NCU06460, 3-phytase, Neurospora crassa [Q7RYV9]

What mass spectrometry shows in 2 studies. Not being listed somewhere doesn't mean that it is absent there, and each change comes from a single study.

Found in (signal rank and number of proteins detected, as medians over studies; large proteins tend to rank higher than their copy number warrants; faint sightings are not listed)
conidia | #290 of 3600 (1 study)
mycelium | #1300 of 3600 (1 study)
cultured cells | #1500 of 3600 (1 study)